Title: Uncharacterized protein (LOC107051531), Gallus gallus

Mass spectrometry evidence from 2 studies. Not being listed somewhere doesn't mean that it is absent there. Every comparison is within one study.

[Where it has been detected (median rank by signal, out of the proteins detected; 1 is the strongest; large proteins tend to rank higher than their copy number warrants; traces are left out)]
- midbrain; #2100 of 5800 (1 study)

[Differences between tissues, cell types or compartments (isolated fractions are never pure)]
- migrasomes (collagen) vs cell body [Gallus gallus embryo cells]: 1.7× lower (n=3)
- migrasomes (trypsin) vs cell body [Gallus gallus embryo cells]: 2× lower (n=2)